# fusA Elongation factor G in Staphylococcus aureus

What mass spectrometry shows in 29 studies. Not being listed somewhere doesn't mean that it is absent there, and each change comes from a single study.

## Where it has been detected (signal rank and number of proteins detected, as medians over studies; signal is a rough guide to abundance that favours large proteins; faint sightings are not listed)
- cultured cells [#14 of 1300 (22 studies, middle half 5 to 33)]

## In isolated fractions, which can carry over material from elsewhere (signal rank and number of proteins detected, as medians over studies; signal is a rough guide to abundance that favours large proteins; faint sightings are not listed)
- cultured cells, cytoplasm [#3 of 730 (1 study)]
- cultured cells, insoluble fraction [#3 of 600 (1 study)]
- cultured cells, cell surface [#52 of 560 (3 studies, 8 to 59)]
- cultured cells, culture medium [#77 of 590 (3 studies, 14 to 90)]

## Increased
- monensin-resistant mutant 2 vs susceptible parent strain, in Staphylococcus aureus USA300 JE2 strains grown in Mueller-Hinton broth: 1.4-fold (n=2)
- monensin-resistant mutant 4 vs susceptible parent strain, in Staphylococcus aureus USA300 JE2 strains grown in Mueller-Hinton broth: 1.4-fold (n=2)
- SS1045B (0.5 uM, 18 h) vs DMSO vehicle, in culture supernatant (secretome) of methicillin-resistant Staphylococcus aureus MRSA-1369 grown in chemically defined medium: 1.4-fold (n=3)

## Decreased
- A549 cell infection environment vs TSB medium, in ciprofloxacin-resistant Staphylococcus aureus (strain NCTC 8325 background): 1.7-fold (n=3)
- 6 h vs 3 h of growth, in secreted proteins from Staphylococcus aureus USA300 LAC cultures grown in TSB: 2.5-fold (n=4)
- 16 h vs 3 h of growth, in secreted proteins from Staphylococcus aureus USA300 LAC cultures grown in TSB: 3.9-fold (n=4)
- cefazolin (16 µg/mL) vs untreated, in Staphylococcus aureus USA300 JE2 cultures in BHI broth: 1.7-fold (n=3)

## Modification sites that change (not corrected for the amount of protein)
- S48 phosphorylation (Q2G0N1): stp deletion vs wild type, in Staphylococcus aureus cultures exposed to acidic DMEM: 2.4-fold higher (n=4)
- S488 phosphorylation (Q2G0N1): stp deletion vs wild type, in Staphylococcus aureus cultures exposed to acidic DMEM: 2.2-fold lower (n=4)
- S586 phosphorylation (Q2G0N1): acidic pH 5.5 vs pH 7.4, wild type, in Staphylococcus aureus NCTC 8325 cells: 1.8-fold higher (n=4)
- S6 phosphorylation (Q2G0N1): stp deletion vs wild type, in Staphylococcus aureus cultures exposed to acidic DMEM: 2-fold lower (n=4)
- S6 phosphorylation (Q2G0N1): pknB deletion vs wild type, in Staphylococcus aureus cultures exposed to acidic DMEM: 3-fold lower (n=4)
- T43 phosphorylation (Q2G0N1): stp deletion vs wild type, in Staphylococcus aureus cultures exposed to acidic DMEM: 36-fold higher (n=4)
- T43 phosphorylation (Q2G0N1): stp deletion vs wild type, both at pH 5.5, in Staphylococcus aureus NCTC 8325 cells: 41-fold higher (n=4)
- Y321 phosphorylation (Q2G0N1): stp deletion vs wild type, in Staphylococcus aureus cultures exposed to acidic DMEM: 1.7-fold lower (n=4)
- Y321 phosphorylation (Q2G0N1): acidic pH 5.5 vs pH 7.4, wild type, in Staphylococcus aureus NCTC 8325 cells: 7.6-fold higher (n=4)
- Y340 phosphorylation (Q2G0N1): acidic pH 5.5 vs pH 7.4, wild type, in Staphylococcus aureus NCTC 8325 cells: 1.6-fold lower (n=4)